Title: Aminopeptidase (LOC103643317) in Zea mays [A0A1D6KPN0]

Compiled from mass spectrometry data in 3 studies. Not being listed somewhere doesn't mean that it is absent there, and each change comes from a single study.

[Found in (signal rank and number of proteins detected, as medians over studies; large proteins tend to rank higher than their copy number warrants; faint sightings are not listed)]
- root	no. 400 of 1000 (2 studies, 300 to 490)
- root (Zea mays with Herbaspirillum seropedicae)	no. 710 of 1000 (1 study)

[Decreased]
- Herbaspirillum seropedicae HRC54 inoculation vs uninoculated — roots of maize seedlings (var. Dekalb 7815) grown in CaCl2 solution — 1.9x (n=3)